serbp1b (SERPINE1 mRNA-binding protein 1 isoform X1) in Danio rerio [E7EYQ0]

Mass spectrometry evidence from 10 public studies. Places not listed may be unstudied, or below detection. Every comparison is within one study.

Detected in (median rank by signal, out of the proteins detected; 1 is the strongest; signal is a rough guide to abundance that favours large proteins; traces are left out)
PAC2 cells: #430 of 6400 (1 study)
larval trunk: #500 of 5700 (1 study)
ventricle: #1000 of 5000 (1 study)
liver: #1100 of 5200 (1 study)
atrium: #1200 of 5300 (1 study)
heart: #630 of 1200 (1 study)
larva: #1600 of 6000 (1 study)
endothelial cells: #1000 of 2000 (1 study)
embryo: #1900 of 4600 (2 studies, 740 to 3100)
eye: #1600 of 2700 (1 study)